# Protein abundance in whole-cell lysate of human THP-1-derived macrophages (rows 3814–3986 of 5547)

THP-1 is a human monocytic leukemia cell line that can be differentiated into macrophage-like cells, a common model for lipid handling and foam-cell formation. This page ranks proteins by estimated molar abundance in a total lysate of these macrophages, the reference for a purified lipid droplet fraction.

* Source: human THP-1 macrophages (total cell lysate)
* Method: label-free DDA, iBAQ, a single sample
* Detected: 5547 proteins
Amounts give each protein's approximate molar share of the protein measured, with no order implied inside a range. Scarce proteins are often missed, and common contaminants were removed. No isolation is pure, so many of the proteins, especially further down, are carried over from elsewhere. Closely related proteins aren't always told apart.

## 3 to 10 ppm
Acetoacetyl-CoA synthetase (AACS) [Q86V21]: known location: cytoplasm and cytosol; Alanyl-tRNA editing protein Aarsd1 (AARSD1) [Q9BTE6]: known location: cytoplasm; Abl interactor 2 (ABI2) [Q9NYB9]: known location: cytoplasm and nucleus; Activity-dependent neuroprotector homeobox protein (ADNP) [Q9H2P0]: known location: nucleus and chromosome; 1-acyl-sn-glycerol-3-phosphate acyltransferase gamma (AGPAT3) [Q9NRZ7]: known location: endoplasmic reticulum and nucleus; Aryl hydrocarbon receptor (AHR) [P35869]: known location: cytoplasm and nucleus; RAC-alpha serine/threonine-protein kinase (AKT1) [P31749]: known location: cytoplasm and nucleus; Ankyrin repeat and KH domain-containing protein 1 (ANKHD1) [Q8IWZ3]: known location: cytoplasm; Anoctamin-10 (ANO10) [Q9NW15]: known location: cell membrane; Rho GTPase-activating protein 15 (ARHGAP15) [Q53QZ3]: known location: cytoplasm and membrane; Rho guanine nucleotide exchange factor 18 (ARHGEF18) [Q6ZSZ5]: known location: cytoplasm and cytoskeleton; AT-rich interactive domain-containing protein 1A (ARID1A) [O14497]: known location: nucleus; ADP-ribosylation factor-like protein 2 (ARL2) [P36404]: known location: mitochondrion and cytoplasm; Set1/Ash2 histone methyltransferase complex subunit ASH2 (ASH2L) [Q9UBL3]: known location: nucleus; Tether containing UBX domain for GLUT4 (ASPSCR1) [Q9BZE9]: known location: endomembrane system and endoplasmic reticulum; Autophagy-related protein 9A (ATG9A) [Q7Z3C6]: known location: preautophagosomal structure membrane and cytoplasmic vesicle; Aurora kinase B (AURKB) [Q96GD4]: known location: nucleus and chromosome; BMP-2-inducible protein kinase (BMP2K) [Q9NSY1]: known location: nucleus; BLOC-1-related complex subunit 5 (BORCS5) [Q969J3]: known location: lysosome; BLOC-1-related complex subunit 6 (BORCS6) [Q96GS4]: known location: lysosome; Uncharacterized bromodomain-containing protein 10 (BRD10) [Q5HYC2]: known location: nucleus; Bromodomain-containing protein 2 (BRD2) [P25440]: known location: nucleus and chromosome; UPF0696 protein C11orf68 (C11orf68) [Q9H3H3].
Caveolin-1 (CAV1) [Q03135]: known location: Golgi and cell membrane; Coiled-coil and C2 domain-containing protein 1A (CC2D1A) [Q6P1N0]: known location: cytoplasm and nucleus; Thyroid transcription factor 1-associated protein 26 (CCDC59) [Q9P031]: known location: nucleus; Cyclin-dependent kinase 19 (CDK19/CDK8) [Q9BWU1]: known location: cytoplasm and perinuclear region; Phosphatidate cytidylyltransferase 2 (CDS2) [O95674]: known location: endoplasmic reticulum; Chromodomain-helicase-DNA-binding protein 1-like (CHD1L) [Q86WJ1]: known location: nucleus and chromosome; Choline/ethanolamine kinase (CHKB) [Q9Y259]; Charged multivesicular body protein 7 (CHMP7) [Q8WUX9]: known location: cytoplasm and nucleus; Cap-specific mRNA (nucleoside-2'-O-)-methyltransferase 1 (CMTR1) [Q8N1G2]: known location: nucleus; Heme A synthase COX15 (COX15) [Q7KZN9]: known location: mitochondrion; CTD small phosphatase-like protein 2 (CTDSPL2) [Q05D32]; Cullin-9 (CUL9) [Q8IWT3]: known location: cytoplasm; Copper homeostasis protein cutC homolog (CUTC) [Q9NTM9]: known location: cytoplasm and nucleus; Spliceosome-associated protein CWC15 homolog (CWC15) [Q9P013]: known location: nucleus; Lariat debranching enzyme (DBR1) [Q9UK59]: known location: nucleus; DCN1-like protein 5 (DCUN1D5) [Q9BTE7]: known location: nucleus and cytoplasm; N(G),N(G)-dimethylarginine dimethylaminohydrolase 1 (DDAH1) [O94760]; 2-oxoadipate dehydrogenase complex component E1 (DHTKD1) [Q96HY7]: known location: mitochondrion; Diphthine methyl ester synthase (DPH5) [Q9H2P9]; Enhancer of mRNA-decapping protein 3 (EDC3) [Q96F86]: known location: cytoplasm and p-body; Elongator complex protein 1 (ELP1) [O95163]: known location: cytoplasm and nucleus; EMILIN-2 (EMILIN2) [Q9BXX0]: known location: secreted and extracellular space; Gamma-enolase (ENO2) [P09104]: known location: cytoplasm and cell membrane.
Endoplasmic reticulum lectin 1 (ERLEC1) [Q96DZ1]: known location: endoplasmic reticulum; NADPH:adrenodoxin oxidoreductase, mitochondrial (FDXR) [P22570]: known location: mitochondrion; Peptidyl-prolyl cis-trans isomerase FKBP9 (FKBP9) [O95302]: known location: endoplasmic reticulum; Friend leukemia integration 1 transcription factor (FLI1) [Q01543]: known location: nucleus; Protein farnesyltransferase subunit beta (FNTB) [P49356]; Alpha-(1,6)-fucosyltransferase (FUT8) [Q9BYC5]: known location: Golgi; GDP-D-glucose phosphorylase 1 (GDPGP1) [Q6ZNW5]: known location: cytoplasm; Gem-associated protein 6 (GEMIN6) [Q8WXD5]: known location: nucleus and nucleoplasm; Glycerol-3-phosphate acyltransferase 4 (GPAT4) [Q86UL3]: known location: endoplasmic reticulum; Gephyrin (GPHN) [Q9NQX3]: known location: postsynaptic cell membrane and cell membrane; G-patch domain and KOW motifs-containing protein (GPKOW) [Q92917]: known location: nucleus; GRAM domain-containing protein 4 (GRAMD4) [Q6IC98]: known location: mitochondrion and endoplasmic reticulum; Gasdermin-E (GSDME) [O60443]: known location: cell membrane and cytoplasm; General transcription factor 3C polypeptide 2 (GTF3C2) [Q8WUA4]: known location: nucleus; 3-keto-steroid reductase/17-beta-hydroxysteroid dehydrogenase 7 (HSD17B7) [P56937]: known location: endoplasmic reticulum; Heat shock 70 kDa protein 13 (HSPA13) [P48723]: known location: microsome and endoplasmic reticulum; Importin-11 (IPO11) [Q9UI26]: known location: cytoplasm and nucleus; Inositol 1,4,5-triphosphate receptor associated 2 (IRAG2) [Q12912]: known location: cytoplasm and endoplasmic reticulum; Protein IWS1 homolog (IWS1) [Q96ST2]: known location: nucleus; Inner nuclear membrane protein Man1 (LEMD3) [Q9Y2U8]: known location: nucleus; Galectin-related protein (LGALSL) [Q3ZCW2]; DISP complex protein LRCH3 (LRCH3) [Q96II8]: known location: cytoplasm; Volume-regulated anion channel subunit LRRC8A (LRRC8A) [Q8IWT6]: known location: cell membrane and lysosome.
Putative RNA-binding protein Luc7-like 1 (LUC7L) [Q9NQ29]; Mitotic spindle assembly checkpoint protein MAD2A (MAD2L1) [Q13257]: known location: nucleus and chromosome; Microtubule-associated protein 1B (MAP1B) [P46821]: known location: cytoplasm and cytoskeleton; Enoyl-[acyl-carrier-protein] reductase, mitochondrial (MECR) [Q9BV79]: known location: mitochondrion and cytoplasm; N(6)-adenosine-methyltransferase non-catalytic subunit METTL14 (METTL14) [Q9HCE5]: known location: nucleus; Melanoma inhibitory activity protein 2 (MIA2) [Q96PC5]: known location: endoplasmic reticulum; GATOR2 complex protein MIOS (MIOS) [Q9NXC5]: known location: lysosome; Malonyl-CoA decarboxylase, mitochondrial (MLYCD) [O95822]: known location: cytoplasm and mitochondrion; Methylmalonic aciduria type A protein, mitochondrial (MMAA) [Q8IVH4]: known location: mitochondrion and cytoplasm; Mortality factor 4-like protein 1 (MORF4L1) [Q9UBU8]: known location: nucleus; Myosin phosphatase Rho-interacting protein (MPRIP) [Q6WCQ1]: known location: cytoplasm and cytoskeleton; Small ribosomal subunit protein bS18m (MRPS18C) [Q9Y3D5]: known location: mitochondrion; Small ribosomal subunit protein mS26 (MRPS26) [Q9BYN8]: known location: mitochondrion; Small ribosomal subunit protein uS9m (MRPS9) [P82933]: known location: mitochondrion; Mitochondrial fission process protein 1 (MTFP1) [Q9UDX5]: known location: mitochondrion; Myeloid-associated differentiation marker (MYADM) [Q96S97]: known location: membrane; Nucleus accumbens-associated protein 1 (NACC1) [Q96RE7]: known location: nucleus and cytoplasm; Neurochondrin (NCDN) [Q9UBB6]: known location: cytoplasm and cytosol; Protein NDRG2 (NDRG2) [Q9UN36]: known location: cytoplasm and perinuclear region; Nuclear factor of activated T-cells, cytoplasmic 2 (NFATC2) [Q13469]: known location: cytoplasm and nucleus; Nucleolar protein 10 (NOL10) [Q9BSC4]: known location: nucleus and nucleolus; Polynucleotide 5'-hydroxyl-kinase NOL9 (NOL9) [Q5SY16]: known location: nucleus and nucleolus; Probable aminopeptidase NPEPL1 (NPEPL1) [Q8NDH3].
Nuclear respiratory factor 1 (NRF1) [Q16656]: known location: nucleus; 5'-nucleotidase (NT5E) [P21589]: known location: cell membrane; Nucleoporin NUP188 (NUP188) [Q5SRE5]: known location: nucleus and nuclear pore complex; Protein odr-4 homolog (ODR4) [Q5SWX8]: known location: membrane; P2X purinoceptor 7 (P2RX7) [Q99572]: known location: cell membrane; Proteasomal ATPase-associated factor 1 (PAAF1) [Q9BRP4]; RNA polymerase II-associated factor 1 homolog (PAF1) [Q8N7H5]: known location: nucleus; Protein PALS2 (PALS2) [Q9NZW5]: known location: membrane; Protein mono-ADP-ribosyltransferase PARP10 (PARP10) [Q53GL7]: known location: nucleus and nucleolus; Peroxisomal biogenesis factor 3 (PEX3) [P56589]: known location: peroxisome; Peroxisomal targeting signal 1 receptor (PEX5) [P50542]: known location: cytoplasm and cytosol; Polyhomeotic-like protein 2 (PHC2) [Q8IXK0]: known location: nucleus; PH-interacting protein (PHIP) [Q8WWQ0]: known location: nucleus; Phosphatidylinositol 4-kinase alpha (PI4KA) [P42356]: known location: cytoplasm and cell membrane; Phospholipid phosphatase 1 (PLPP1) [O14494]: known location: cell membrane and apical cell membrane; DNA polymerase delta catalytic subunit (POLD1) [P28340]: known location: nucleus; DNA polymerase epsilon subunit 3 (POLE3) [Q9NRF9]: known location: nucleus; Ribonuclease P protein subunit p29 (POP4) [O95707]: known location: nucleus and nucleolus; Protein phosphatase 1 regulatory subunit 21 (PPP1R21) [Q6ZMI0]: known location: early endosome; Serine/threonine-protein phosphatase 2B catalytic subunit beta isoform (PPP3CB) [P16298]: known location: cytoplasm; Major prion protein (PRNP) [P04156]: known location: cell membrane and Golgi; Mitochondrial ribonuclease P catalytic subunit (PRORP) [O15091]: known location: mitochondrion; Protein PRRC2A (PRRC2A) [P48634]: known location: cytoplasm and nucleus.
Proteasome assembly chaperone 3 (PSMG3) [Q9BT73]; Tyrosine-protein phosphatase non-receptor type 2 (PTPN2) [P17706]: known location: endoplasmic reticulum and nucleus; Transcriptional regulator QRICH1 (QRICH1) [Q2TAL8]: known location: nucleus and cytoplasm; Rac GTPase-activating protein 1 (RACGAP1) [Q9H0H5]: known location: nucleus and cytoplasm; Cell cycle checkpoint control protein RAD9A (RAD9A) [Q99638]: known location: nucleus; RalA-binding protein 1 (RALBP1) [Q15311]: known location: cell membrane and cytoplasm; Ras association domain-containing protein 2 (RASSF2) [P50749]: known location: nucleus and cytoplasm; RanBP-type and C3HC4-type zinc finger-containing protein 1 (RBCK1) [Q9BYM8]; Transcription factor RelB (RELB) [Q01201]: known location: nucleus and cytoplasm; DNA-binding protein REPIN1 (REPIN1) [Q9BWE0]: known location: nucleus and cytoplasm; Inactive rhomboid protein 2 (RHBDF2) [Q6PJF5]: known location: endoplasmic reticulum and cell membrane; Mitochondrial Rho GTPase 1 (RHOT1) [Q8IXI2]: known location: mitochondrion; Serine/threonine-protein kinase RIO2 (RIOK2) [Q9BVS4]: known location: cytoplasm; RING-box protein 2 (RNF7) [Q9UBF6]: known location: cytoplasm and nucleus; Ribosomal protein eL22-like (RPL22L1) [Q6P5R6]; Ras-related protein R-Ras2 (RRAS2) [P62070]: known location: cell membrane and Golgi; Replication termination factor 2 (RTF2) [Q9BY42]: known location: chromosome; NAD(P)H oxidoreductase RTN4IP1, mitochondrial (RTN4IP1) [Q8WWV3]: known location: mitochondrion; Retinoic acid receptor RXR-beta (RXRB) [P28702]: known location: nucleus and cytoplasm; SAM domain-containing protein SAMSN-1 (SAMSN1) [Q9NSI8]: known location: nucleus and cytoplasm; Selenoprotein N (SELENON) [Q9NZV5]: known location: endoplasmic reticulum; Histone-lysine N-methyltransferase SETDB1 (SETDB1) [Q15047]: known location: nucleus and cytoplasm; Shiftless antiviral inhibitor of ribosomal frameshifting protein (SHFL) [Q9NUL5]: known location: cytoplasm and nucleus.
Signal-induced proliferation-associated protein 1 (SIPA1) [Q96FS4]: known location: nucleus and cytoplasm; Neutral amino acid transporter A (SLC1A4) [P43007]: known location: membrane and melanosome; Sodium bicarbonate cotransporter 3 (SLC4A7) [Q9Y6M7]: known location: basolateral cell membrane and apical cell membrane; Structural maintenance of chromosomes flexible hinge domain-containing protein 1 (SMCHD1) [A6NHR9]: known location: chromosome; Sorting nexin-4 (SNX4) [O95219]: known location: early endosome membrane; Kinetochore protein Spc24 (SPC24) [Q8NBT2]: known location: nucleus and chromosome; STE20-related kinase adapter protein alpha (STRADA) [Q7RTN6]: known location: nucleus and cytoplasm; Striatin-3 (STRN3) [Q13033]: known location: cytoplasm and membrane; Formylglycine-generating enzyme (SUMF1) [Q8NBK3]: known location: endoplasmic reticulum; Supervillin (SVIL) [O95425]: known location: cell membrane and cytoplasm; TGF-beta-activated kinase 1 and MAP3K7-binding protein 2 (TAB2) [Q9NYJ8]: known location: membrane and endosome membrane; Transcription initiation factor TFIID subunit 12 (TAF12) [Q16514]: known location: nucleus; Transcription initiation factor TFIID subunit 5 (TAF5) [Q15542]: known location: nucleus; Telomeric repeat-binding factor 2 (TERF2) [Q15554]: known location: nucleus and chromosome; Transcription factor E3 (TFE3) [P19532]: known location: cytoplasm and cytosol; TIA1 cytotoxic granule associated RNA binding protein (TIA1) [C9JTN7]; Sigma intracellular receptor 2 (TMEM97) [Q5BJF2]: known location: rough endoplasmic reticulum membrane and nucleus; TP53-binding protein 1 (TP53BP1) [Q12888]: known location: nucleus and chromosome; Trophoblast glycoprotein (TPBG) [Q13641]: known location: cell membrane; Protein-tyrosine sulfotransferase 2 (TPST2) [O60704]: known location: Golgi; TRAF3-interacting JNK-activating modulator (TRAF3IP3) [Q9Y228]: known location: cell membrane and Golgi; Trafficking protein particle complex subunit 13 (TRAPPC13) [A5PLN9]; E3 ubiquitin-protein ligase TRIP12 (TRIP12) [Q14669]: known location: nucleus and nucleoplasm.
Ubiquitin-associated protein 2 (UBAP2) [Q5T6F2]: known location: nucleus and chromosome; Ubiquitin conjugation factor E4 B (UBE4B) [O95155]: known location: cytoplasm and nucleus; Uridine-cytidine kinase 2 (UCK2) [Q9BZX2]; Ufm1-specific protease 2 (UFSP2) [Q9NUQ7]: known location: endoplasmic reticulum and cytoplasm; Protein unc-119 homolog A (UNC119) [Q13432]: known location: cytoplasm and cytoskeleton; U3 small nucleolar RNA-associated protein 14 homolog A (UTP14A) [Q9BVJ6]: known location: nucleus and nucleolus; Deubiquitinating protein VCPIP1 (VCPIP1) [Q96JH7]: known location: nucleus and cytoplasm; Vacuolar ATPase assembly protein VMA12 (VMA12) [Q8N511]: known location: cytoplasmic vesicle and copi-coated vesicle membrane; WD repeat-containing protein 11 (WDR11) [Q9BZH6]: known location: cytoplasm and cytoskeleton; pre-mRNA 3' end processing protein WDR33 (WDR33) [Q9C0J8]: known location: nucleus; Zinc finger CCCH domain-containing protein 18 (ZC3H18) [Q86VM9]: known location: nucleus; Zinc finger protein 638 (ZNF638) [Q14966]: known location: nucleus.